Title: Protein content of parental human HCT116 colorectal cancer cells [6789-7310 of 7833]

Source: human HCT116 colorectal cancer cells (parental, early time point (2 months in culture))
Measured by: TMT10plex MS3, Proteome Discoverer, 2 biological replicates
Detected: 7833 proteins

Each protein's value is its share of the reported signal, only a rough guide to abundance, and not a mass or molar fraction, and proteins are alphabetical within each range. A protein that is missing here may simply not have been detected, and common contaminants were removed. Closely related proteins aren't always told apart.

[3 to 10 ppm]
Gene	Name
ABHD17A	Alpha/beta hydrolase domain-containing protein 17A
ADAP1	Arf-GAP with dual PH domain-containing protein 1
ADAT1	tRNA-specific adenosine deaminase 1
ADIPOR1	Adiponectin receptor protein 1
AGTPBP1	Cytosolic carboxypeptidase 1
ALKBH7	Alpha-ketoglutarate-dependent dioxygenase alkB homolog 7, mitochondrial
AMMECR1	Nuclear protein AMMECR1
AMMECR1L	AMMECR1-like protein
ANKIB1	Ankyrin repeat and IBR domain-containing protein 1
ANKRD13A	Ankyrin repeat domain-containing protein 13A
ANKRD44	Serine/threonine-protein phosphatase 6 regulatory ankyrin repeat subunit B
AP4S1	AP-4 complex subunit sigma-1
AP5B1	AP-5 complex subunit beta-1
AP5M1	AP-5 complex subunit mu-1
APLF	Aprataxin and PNK-like factor
APOE	Apolipoprotein E
ARHGAP32	Rho GTPase-activating protein 32
ARHGAP8	Rho GTPase-activating protein 8
ARHGEF3	Rho guanine nucleotide exchange factor 3
ARID4A	AT-rich interactive domain-containing protein 4A
ASB7	Ankyrin repeat and SOCS box protein 7
ASIC1	Acid-sensing ion channel 1
ATF2	Cyclic AMP-dependent transcription factor ATF-2
ATP1A2	Sodium/potassium-transporting ATPase subunit alpha-2
ATP7A	Copper-transporting ATPase 1
B3GNT2	N-acetyllactosaminide beta-1,3-N-acetylglucosaminyltransferase 2
BACC1	BPTF-associated chromatin complex component 1
BCAS4	Breast carcinoma-amplified sequence 4
BRPF3	Bromodomain and PHD finger-containing protein 3
BSPRY	B box and SPRY domain-containing protein
C2CD4C	C2 calcium-dependent domain-containing protein 4C
C6orf132	Uncharacterized protein C6orf132
C6orf89	Bombesin receptor-activated protein C6orf89
CACHD1	VWFA and cache domain-containing protein 1
CACNA2D2	Voltage-dependent calcium channel subunit alpha-2/delta-2
CCDC150	Coiled-coil domain-containing protein 150
CCDC174	Coiled-coil domain-containing protein 174
CCDC88A	Girdin
CCN1	CCN family member 1
CCNC	Cyclin-C
CCNE2	G1/S-specific cyclin-E2
CDKN2B	Cyclin-dependent kinase 4 inhibitor B
CDR2	Cerebellar degeneration-related protein 2
CEP152	Centrosomal protein of 152 kDa
CEP170P1	Cep170-like protein
CERS5	Ceramide synthase 5
CIC	Protein capicua homolog
CLDN3	Claudin-3
CLGN	Calmegin
CLTCL1	Clathrin heavy chain 2
COBLL1	Cordon-bleu protein-like 1
COL18A1	Collagen alpha-1(XVIII) chain
COP1	E3 ubiquitin-protein ligase COP1
CPEB4	Cytoplasmic polyadenylation element-binding protein 4
CRTC3	CREB-regulated transcription coactivator 3
CRY1	Cryptochrome-1
CTNNBIP1	Beta-catenin-interacting protein 1
CUL9	Cullin-9
DEF8	Differentially expressed in FDCP 8 homolog
DNAJC6	Auxilin
EDEM2	ER degradation-enhancing alpha-mannosidase-like protein 2
EID2	EP300-interacting inhibitor of differentiation 2
EIF2AK3	Eukaryotic translation initiation factor 2-alpha kinase 3
ENTPD5	Nucleoside diphosphate phosphatase ENTPD5
ENTPD6	Ectonucleoside triphosphate diphosphohydrolase 6
EVI5L	EVI5-like protein
FADS3	Fatty acid desaturase 3
FANCE	Fanconi anemia group E protein
FBXO4	F-box only protein 4
FBXO42	F-box only protein 42
FLCN	Folliculin
FLYWCH1	FLYWCH-type zinc finger-containing protein 1
FOSL2	Fos-related antigen 2
FOXJ2	Forkhead box protein J2
FZD7	Frizzled-7
GFOD2	Glucose-fructose oxidoreductase domain-containing protein 2
GNPTG	N-acetylglucosamine-1-phosphotransferase subunit gamma
GPR89B	Golgi pH regulator B
HCFC2	Host cell factor 2
HDDC3	Guanosine-3',5'-bis(diphosphate) 3'-pyrophosphohydrolase MESH1
HMGXB4	HMG domain-containing protein 4
HOXB7	Homeobox protein Hox-B7
HS6ST2	Heparan-sulfate 6-O-sulfotransferase 2
HYI	Putative hydroxypyruvate isomerase
ICA1	Islet cell autoantigen 1
ICAM1	Intercellular adhesion molecule 1
IFFO2	Intermediate filament family orphan 2
ILRUN	Protein ILRUN
IP6K2	Inositol hexakisphosphate kinase 2
IRF2	Interferon regulatory factor 2
IRF5	Interferon regulatory factor 5
JMJD4	2-oxoglutarate and iron-dependent oxygenase JMJD4
KDM5A	Lysine-specific demethylase 5A
LETMD1	LETM1 domain-containing protein 1
LOXL2	Lysyl oxidase homolog 2
LPIN2	Phosphatidate phosphatase LPIN2
MAGI3	Membrane-associated guanylate kinase, WW and PDZ domain-containing protein 3
MAN2C1	Alpha-mannosidase 2C1
MAP3K6	Mitogen-activated protein kinase kinase kinase 6
MAP4K2	Mitogen-activated protein kinase kinase kinase kinase 2
MARCHF6	E3 ubiquitin-protein ligase MARCHF6
MBD4	Methyl-CpG-binding domain protein 4
MCM8	DNA helicase MCM8
MCRIP2	MAPK regulated corepressor interacting protein 2
MCUB	Calcium uniporter regulatory subunit MCUb, mitochondrial
MDM2	E3 ubiquitin-protein ligase Mdm2
MFSD1	Lysosomal dipeptide transporter MFSD1
MIGA2	Mitoguardin 2
MON1B	Vacuolar fusion protein MON1 homolog B
MSANTD4	Myb/SANT-like DNA-binding domain-containing protein 4
MTFP1	Mitochondrial fission process protein 1
MUS81	Structure-specific endonuclease subunit MUS81
MYC	Myc proto-oncogene protein
MZT2B	Mitotic-spindle organizing protein 2B
NADSYN1	Glutamine-dependent NAD(+) synthetase
NCOA4	Nuclear receptor coactivator 4
NDEL1	Nuclear distribution protein nudE-like 1
NEK3	Serine/threonine-protein kinase Nek3
NFE2L1	Endoplasmic reticulum membrane sensor NFE2L1
NPEPL1	Probable aminopeptidase NPEPL1
NR3C1	Glucocorticoid receptor
NSUN5P2	Putative methyltransferase NSUN5C
NTAN1	Protein N-terminal asparagine amidohydrolase
OGFOD2	2-oxoglutarate and iron-dependent oxygenase domain-containing protein 2
ORMDL2	ORM1-like protein 2
P3H4	Endoplasmic reticulum protein SC65
PABIR1	PPP2R1A-PPP2R2A-interacting phosphatase regulator 1
PAK6	Serine/threonine-protein kinase PAK 6
PAN2	PAN2-PAN3 deadenylation complex catalytic subunit PAN2
PANK1	Pantothenate kinase 1
PARD6B	Partitioning defective 6 homolog beta
PCGF3	Polycomb group RING finger protein 3
PDK3	[Pyruvate dehydrogenase (acetyl-transferring)] kinase isozyme 3, mitochondrial
PHC1	Polyhomeotic-like protein 1
PHKA2	Phosphorylase b kinase regulatory subunit alpha, liver isoform
PICK1	PRKCA-binding protein
PIK3CD	Phosphatidylinositol 4,5-bisphosphate 3-kinase catalytic subunit delta isoform
PKD2	Polycystin-2
POC1A	POC1 centriolar protein homolog A
POLR3K	DNA-directed RNA polymerase III subunit RPC10
POM121C	Nuclear envelope pore membrane protein POM 121C
POMGNT2	Protein O-linked-mannose beta-1,4-N-acetylglucosaminyltransferase 2
PPP1R35	Protein phosphatase 1 regulatory subunit 35
PRKAA2	5'-AMP-activated protein kinase catalytic subunit alpha-2
PRR14	Proline-rich protein 14
PRR5	Proline-rich protein 5
PRXL2C	Peroxiredoxin-like 2C
PSMG3	Proteasome assembly chaperone 3
PSMG4	Proteasome assembly chaperone 4
RAB3IP	Rab-3A-interacting protein
RAB6B	Ras-related protein Rab-6B
RAD9A	Cell cycle checkpoint control protein RAD9A
RADX	RPA-related protein RADX
RASSF1	Ras association domain-containing protein 1
RESF1	Retroelement silencing factor 1
RETREG2	Reticulophagy regulator 2
RFX3	Transcription factor RFX3
RGPD5	RANBP2-like and GRIP domain-containing protein 5/6
RNF187	E3 ubiquitin-protein ligase RNF187
RNF6	E3 ubiquitin-protein ligase RNF6
RUNDC1	RUN domain-containing protein 1
RUSC1	AP-4 complex accessory subunit RUSC1
SATB2	DNA-binding protein SATB2
SCYL3	Protein-associating with the carboxyl-terminal domain of ezrin
SDCBP	Syntenin-1
SDCCAG8	Serologically defined colon cancer antigen 8
SEC14L1	SEC14-like protein 1
SELENON	Selenoprotein N
SEMA4G	Semaphorin-4G
SEMA7A	Semaphorin-7A
SENP5	Sentrin-specific protease 5
SENP7	Sentrin-specific protease 7
SEPHS2	Selenide, water dikinase 2
SIK2	Serine/threonine-protein kinase SIK2
SKIL	Ski-like protein
SLC25A33	Solute carrier family 25 member 33
SLC27A3	Long-chain fatty acid transport protein 3
SLC2A3	Solute carrier family 2, facilitated glucose transporter member 3
SLC6A8	Sodium- and chloride-dependent creatine transporter 1
SLC7A6	Y+L amino acid transporter 2
SNAPC3	snRNA-activating protein complex subunit 3
SNCA	Alpha-synuclein
SNX10	Sorting nexin-10
SOS2	Son of sevenless homolog 2
SP110	Sp110 nuclear body protein
SP140L	Nuclear body protein SP140-like protein
SPA17	Sperm surface protein Sp17
SRSF8	Serine/arginine-rich splicing factor 8
SSBP4	Single-stranded DNA-binding protein 4
SSH1	Protein phosphatase Slingshot homolog 1
STAMBPL1	AMSH-like protease
STING1	Stimulator of interferon genes protein
STK11	Serine/threonine-protein kinase STK11
SURF1	Surfeit locus protein 1
TAF1B	TATA box-binding protein-associated factor RNA polymerase I subunit B
TAF1C	TATA box-binding protein-associated factor RNA polymerase I subunit C
TBC1D20	TBC1 domain family member 20
TCIRG1	V-type proton ATPase 116 kDa subunit a 3
TDG	G/T mismatch-specific thymine DNA glycosylase
TEAD3	Transcriptional enhancer factor TEF-5
TFPT	TCF3 fusion partner
TGDS	dTDP-D-glucose 4,6-dehydratase
TIMP2	Metalloproteinase inhibitor 2
TMLHE	Trimethyllysine dioxygenase, mitochondrial
TMT1A	Thiol S-methyltransferase TMT1A
TREX1	Three-prime repair exonuclease 1
TRIM44	Tripartite motif-containing protein 44
TRIML2	Probable E3 ubiquitin-protein ligase TRIML2
TSPAN9	Tetraspanin-9
TXNRD3	Thioredoxin reductase 3
USP54	Ubiquitin carboxyl-terminal hydrolase 54
VWA5A	von Willebrand factor A domain-containing protein 5A
WDR47	WD repeat-containing protein 47
YOD1	Ubiquitin thioesterase OTU1
YPEL5	Protein yippee-like 5
ZC4H2	Zinc finger C4H2 domain-containing protein
ZDHHC4	Palmitoyltransferase ZDHHC4
ZFHX3	Zinc finger homeobox protein 3
ZNF276	Zinc finger protein 276
ZNF304	Zinc finger protein 304
ZNF317	Zinc finger protein 317
ZNF484	Zinc finger protein 484
ZNF518B	Zinc finger protein 518B
ZNF552	Zinc finger protein 552
ZNF57	Zinc finger protein 57
ZNF865	Zinc finger protein 865
ZNHIT1	Zinc finger HIT domain-containing protein 1
ZNRF2	E3 ubiquitin-protein ligase ZNRF2
ZSCAN26	Zinc finger and SCAN domain-containing protein 26

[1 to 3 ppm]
Gene	Protein name
ABCB1	ATP-dependent translocase ABCB1
ABCB9	ABC-type oligopeptide transporter ABCB9
ABLIM3	Actin-binding LIM protein 3
ADAM19	Disintegrin and metalloproteinase domain-containing protein 19
ADCK1	AarF domain-containing protein kinase 1
AHDC1	Transcription factor Gibbin
ALMS1	Centrosome-associated protein ALMS1
AMDHD1	Probable imidazolonepropionase
APEX2	DNA-(apurinic or apyrimidinic site) endonuclease 2
ARHGEF39	Rho guanine nucleotide exchange factor 39
ARHGEF40	Rho guanine nucleotide exchange factor 40
ARL6IP6	ADP-ribosylation factor-like protein 6-interacting protein 6
ARSB	Arylsulfatase B
ATAD2B	ATPase family AAA domain-containing protein 2B
ATAD5	ATPase family AAA domain-containing protein 5
ATF7	Cyclic AMP-dependent transcription factor ATF-7
ATG101	Autophagy-related protein 101
ATG4C	Cysteine protease ATG4C
B4GALNT1	Beta-1,4 N-acetylgalactosaminyltransferase 1
BBS2	BBSome complex member BBS2
BBS7	BBSome complex member BBS7
BCL2L2	Bcl-2-like protein 2
BORCS7	BLOC-1-related complex subunit 7
BRF2	Transcription factor IIIB 50 kDa subunit
BTBD10	BTB/POZ domain-containing protein 10
C1orf226	Uncharacterized protein C1orf226
C2CD2	C2 domain-containing protein 2
C9orf72	Guanine nucleotide exchange factor C9orf72
CAMKK2	Calcium/calmodulin-dependent protein kinase kinase 2
CAPN15	Calpain-15
CAPN5	Calpain-5
CARD10	Caspase recruitment domain-containing protein 10
CCDC127	Coiled-coil domain-containing protein 127
CCDC71	Coiled-coil domain-containing protein 71
CCND3	G1/S-specific cyclin-D3
CCSER2	Serine-rich coiled-coil domain-containing protein 2
CDC42EP3	Cdc42 effector protein 3
CDKN1C	Cyclin-dependent kinase inhibitor 1C
CENPK	Centromere protein K
CEP290	Centrosomal protein of 290 kDa
CEP83	Centrosomal protein of 83 kDa
CHST12	Carbohydrate sulfotransferase 12
CLK2	Dual specificity protein kinase CLK2
CLK4	Dual specificity protein kinase CLK4
CLUAP1	Clusterin-associated protein 1
CNTROB	Centrobin
COQ4	Ubiquinone biosynthesis protein COQ4 homolog, mitochondrial
CRYL1	Lambda-crystallin homolog
DAAM1	Disheveled-associated activator of morphogenesis 1
DALRD3	DALR anticodon-binding domain-containing protein 3
DCAF5	DDB1- and CUL4-associated factor 5
DENND2D	DENN domain-containing protein 2D
DGCR2	Integral membrane protein DGCR2/IDD
DIXDC1	Dixin
DNAJB5	DnaJ homolog subfamily B member 5
DOCK2	Dedicator of cytokinesis protein 2
DONSON	Protein downstream neighbor of Son
DPEP1	Dipeptidase 1
DPF1	Zinc finger protein neuro-d4
DTNB	Dystrobrevin beta
EAF2	ELL-associated factor 2
ELF2	ETS-related transcription factor Elf-2
EPOP	Elongin BC and Polycomb repressive complex 2-associated protein
ESCO1	N-acetyltransferase ESCO1
EZH1	Histone-lysine N-methyltransferase EZH1
FAAH	Fatty-acid amide hydrolase 1
FCHSD1	F-BAR and double SH3 domains protein 1
FERRY3	Ferry endosomal RAB5 effector complex subunit 3
FGFR1	Fibroblast growth factor receptor 1
FIZ1	Flt3-interacting zinc finger protein 1
FN1	Fibronectin
FZR1	Fizzy-related protein homolog
GALNT6	Polypeptide N-acetylgalactosaminyltransferase 6
GDPGP1	GDP-D-glucose phosphorylase 1
GEN1	Flap endonuclease GEN homolog 1
GID4	Glucose-induced degradation protein 4 homolog
GLI2	Zinc finger protein GLI2
GPATCH2L	G patch domain-containing protein 2-like
GTF2H5	General transcription factor IIH subunit 5
GTF2IRD1	General transcription factor II-I repeat domain-containing protein 1
HASPIN	Serine/threonine-protein kinase haspin
HDAC8	Histone deacetylase 8
HECW1	E3 ubiquitin-protein ligase HECW1
HELB	DNA helicase B
HFE	Hereditary hemochromatosis protein
HKDC1	Hexokinase HKDC1
HLA-DPB1	HLA class II histocompatibility antigen, DP beta 1 chain
HLA-F	HLA class I histocompatibility antigen, alpha chain F
HOXB9	Homeobox protein Hox-B9
HPCAL4	Hippocalcin-like protein 4
HSD17B7	3-keto-steroid reductase/17-beta-hydroxysteroid dehydrogenase 7
HTT	Huntingtin
HYCC1	Hyccin
IFIT1	Antiviral innate immune response effector IFIT1
IFT52	Intraflagellar transport protein 52 homolog
IFT88	Intraflagellar transport protein 88 homolog
IL27RA	Interleukin-27 receptor subunit alpha
INO80C	INO80 complex subunit C
INPP5A	Inositol polyphosphate-5-phosphatase A
ITPRIPL1	Inositol 1,4,5-trisphosphate receptor-interacting protein-like 1
KANK1	KN motif and ankyrin repeat domain-containing protein 1
KAT14	Cysteine-rich protein 2-binding protein
KATNBL1	KATNB1-like protein 1
KIAA0586	Protein TALPID3
KIAA0753	Protein moonraker
KLHL21	Kelch-like protein 21
LCMT2	tRNA wybutosine-synthesizing protein 4
LCP1	Plastin-2
LIMD2	LIM domain-containing protein 2
LMCD1	LIM and cysteine-rich domains protein 1
LRRC14	Leucine-rich repeat-containing protein 14
LTBP4	Latent-transforming growth factor beta-binding protein 4
MAP3K1	Mitogen-activated protein kinase kinase kinase 1
MAPKAPK5	MAP kinase-activated protein kinase 5
MARK1	Serine/threonine-protein kinase MARK1
MARVELD3	MARVEL domain-containing protein 3
MED26	Mediator of RNA polymerase II transcription subunit 26
MED9	Mediator of RNA polymerase II transcription subunit 9
MEF2C	Myocyte-specific enhancer factor 2C
METAP1D	Methionine aminopeptidase 1D, mitochondrial
MINDY4	Probable ubiquitin carboxyl-terminal hydrolase MINDY-4
MITD1	MIT domain-containing protein 1
MMAA	Methylmalonic aciduria type A protein, mitochondrial
MMP15	Matrix metalloproteinase-15
MOB3A	MOB kinase activator 3A
MSX1	Homeobox protein MSX-1
MTERF4	Transcription termination factor 4, mitochondrial
NCOA6	Nuclear receptor coactivator 6
NEIL3	Endonuclease 8-like 3
NFATC3	Nuclear factor of activated T-cells, cytoplasmic 3
NME6	Nucleoside diphosphate kinase 6
NMNAT3	Nicotinamide/nicotinic acid mononucleotide adenylyltransferase 3
NOS1AP	Carboxyl-terminal PDZ ligand of neuronal nitric oxide synthase protein
ONECUT2	One cut domain family member 2
OPA3	Optic atrophy 3 protein
PARD6G	Partitioning defective 6 homolog gamma
PARP16	Protein mono-ADP-ribosyltransferase PARP16
PARP9	Protein mono-ADP-ribosyltransferase PARP9
PCGF5	Polycomb group RING finger protein 5
PCMTD2	Protein-L-isoaspartate O-methyltransferase domain-containing protein 2
PDE6D	Retinal rod rhodopsin-sensitive cGMP 3',5'-cyclic phosphodiesterase subunit delta
PDK1	[Pyruvate dehydrogenase (acetyl-transferring)] kinase isozyme 1, mitochondrial
PEX6	Peroxisomal ATPase PEX6
PGAP4	GPI-N-acetylgalactosamine transferase PGAP4
PIGX	GPI alpha-1,4-mannosyltransferase I, stabilizing subunit
PIK3C2B	Phosphatidylinositol 4-phosphate 3-kinase C2 domain-containing subunit beta
PKIG	cAMP-dependent protein kinase inhibitor gamma
PLA2G12A	Group XIIA secretory phospholipase A2
PLAAT3	Phospholipase A and acyltransferase 3
PLCH1	1-phosphatidylinositol 4,5-bisphosphate phosphodiesterase eta-1
PLXNA3	Plexin-A3
PLXNA4	Plexin-A4
PMS1	PMS1 protein homolog 1
PNMA1	Paraneoplastic antigen Ma1
POC1B	POC1 centriolar protein homolog B
POLL	DNA polymerase lambda
POLR1H	DNA-directed RNA polymerase I subunit RPA12
POTEE	POTE ankyrin domain family member E
PPM1H	Protein phosphatase 1H
PPP1R3D	Protein phosphatase 1 regulatory subunit 3D
PTBP2	Polypyrimidine tract-binding protein 2
PTPRJ	Receptor-type tyrosine-protein phosphatase eta
PTPRK	Receptor-type tyrosine-protein phosphatase kappa
PXDN	Peroxidasin homolog
QSOX1	Sulfhydryl oxidase 1
R3HDM2	R3H domain-containing protein 2
RALGPS2	Ras-specific guanine nucleotide-releasing factor RalGPS2
RAP2C	Ras-related protein Rap-2c
RARG	Retinoic acid receptor gamma
RASSF7	Ras association domain-containing protein 7
REEP1	Receptor expression-enhancing protein 1
RELB	Transcription factor RelB
REST	RE1-silencing transcription factor
RHBDD1	Rhomboid-related protein 4
RNF166	E3 ubiquitin-protein ligase RNF166
ROGDI	Protein rogdi homolog
RSPRY1	RING finger and SPRY domain-containing protein 1
RWDD2B	RWD domain-containing protein 2B
SEMA4C	Semaphorin-4C
SEPSECS	O-phosphoseryl-tRNA(Sec) selenium transferase
SH3D19	SH3 domain-containing protein 19
SHANK2	SH3 and multiple ankyrin repeat domains protein 2
SHROOM3	Protein Shroom3
SLC23A2	Solute carrier family 23 member 2
SLC25A46	Mitochondrial outer membrane protein SLC25A46
SLC25A52	Mitochondrial nicotinamide adenine dinucleotide transporter SLC25A52
SLC27A1	Long-chain fatty acid transport protein 1
SLC2A13	Proton myo-inositol cotransporter
SLC30A6	Zinc transporter 6
SLC31A1	High affinity copper uptake protein 1
SLC41A3	Solute carrier family 41 member 3
SLC7A2	Cationic amino acid transporter 2
SLF2	SMC5-SMC6 complex localization factor protein 2
SMIM8	Small integral membrane protein 8
SNAPC2	snRNA-activating protein complex subunit 2
SNX14	Sorting nexin-14
SPATA33	Spermatogenesis-associated protein 33
SPG11	Spatacsin
SPIRE1	Protein spire homolog 1
SPRED1	Sprouty-related, EVH1 domain-containing protein 1
SPTBN2	Spectrin beta chain, non-erythrocytic 2
SRD5A3	Polyprenal reductase
SREBF2	Sterol regulatory element-binding protein 2
STK11IP	Serine/threonine-protein kinase 11-interacting protein
STN1	CST complex subunit STN1
STXBP6	Syntaxin-binding protein 6
SYNE3	Nesprin-3
SYTL3	Synaptotagmin-like protein 3
TATDN3	Deoxyribonuclease TATDN3
TBC1D22B	TBC1 domain family member 22B
TBPL1	TATA box-binding protein-like 1
TCEA3	Transcription elongation factor A protein 3
TCHP	Trichoplein keratin filament-binding protein
TECPR1	Tectonin beta-propeller repeat-containing protein 1
TEDC2	Tubulin epsilon and delta complex protein 2
TENT2	Poly(A) RNA polymerase GLD2
TEPSIN	AP-4 complex accessory subunit Tepsin
TFAP2A	Transcription factor AP-2-alpha
THBS1	Thrombospondin-1
TINF2	TERF1-interacting nuclear factor 2
TLE1	Transducin-like enhancer protein 1
TMEM161B	Transmembrane protein 161B
TMEM168	Transmembrane protein 168
TMEM179B	Transmembrane protein 179B
TMEM248	Transmembrane protein 248
TMEM67	Meckelin
TNFSF9	Tumor necrosis factor ligand superfamily member 9
TNIP2	TNFAIP3-interacting protein 2
TOB2	Protein Tob2
TPCN1	Two pore channel protein 1
TPGS1	Tubulin polyglutamylase complex subunit 1
TPST1	Protein-tyrosine sulfotransferase 1
TRAF3	TNF receptor-associated factor 3
TRAPPC2B	Trafficking protein particle complex subunit 2B
TRIB1	Tribbles homolog 1
TRIM16	Tripartite motif-containing protein 16
TRIM7	E3 ubiquitin-protein ligase TRIM7
TRIM8	E3 ubiquitin-protein ligase TRIM8
TRIML1	Probable E3 ubiquitin-protein ligase TRIML1
TSC22D3	TSC22 domain family protein 3
TTC31	Tetratricopeptide repeat protein 31
TTC39B	Tetratricopeptide repeat protein 39B
TTC7A	Tetratricopeptide repeat protein 7A
TTL	Tubulin--tyrosine ligase
TUBB2B	Tubulin beta-2B chain
TUBD1	Tubulin delta chain
TXNDC11	Thioredoxin domain-containing protein 11
TYSND1	Peroxisomal leader peptide-processing protease
UBE2J2	Ubiquitin-conjugating enzyme E2 J2
UBE2L6	Ubiquitin/ISG15-conjugating enzyme E2 L6
UBE3D	E3 ubiquitin-protein ligase E3D
UCK1	Uridine-cytidine kinase 1
UGCG	Ceramide glucosyltransferase
USP20	Ubiquitin carboxyl-terminal hydrolase 20
USP37	Ubiquitin carboxyl-terminal hydrolase 37
USP46	Ubiquitin carboxyl-terminal hydrolase 46
VCAN	Versican core protein
VWA5B2	von Willebrand factor A domain-containing protein 5B2
WASHC2A	WASH complex subunit 2A
WDR25	WD repeat-containing protein 25
WDR45	WD repeat domain phosphoinositide-interacting protein 4
XPA	DNA repair protein complementing XP-A cells
XYLT2	Xylosyltransferase 2
ZBED5	Zinc finger BED domain-containing protein 5
ZBTB2	Zinc finger and BTB domain-containing protein 2
ZBTB45	Zinc finger and BTB domain-containing protein 45
ZC3H10	Zinc finger CCCH domain-containing protein 10
ZER1	Protein zer-1 homolog
ZFP37	Zinc finger protein 37 homolog
ZFP62	Zinc finger protein 62 homolog
ZHX1	Zinc fingers and homeoboxes protein 1
ZMAT5	Zinc finger matrin-type protein 5
ZNF184	Zinc finger protein 184
ZNF407	Zinc finger protein 407
ZNF430	Zinc finger protein 430
ZNF462	Zinc finger protein 462
ZNF516	Zinc finger protein 516
ZNF530	Zinc finger protein 530
ZNF544	Zinc finger protein 544
ZNF616	Zinc finger protein 616
ZNF627	Zinc finger protein 627
ZNF649	Zinc finger protein 649
ZNF654	Zinc finger protein 654
ZNF670	Zinc finger protein 670
ZNF746	Zinc finger protein 746
ZNF771	Zinc finger protein 771
ZNF776	Zinc finger protein 776
ZNF827	Zinc finger protein 827
ZNF85	Zinc finger protein 85
ZNG1B	Zinc-regulated GTPase metalloprotein activator 1B
ZRANB1	Ubiquitin thioesterase ZRANB1
ZRSR2	U2 small nuclear ribonucleoprotein auxiliary factor 35 kDa subunit-related protein 2
ZZZ3	ZZ-type zinc finger-containing protein 3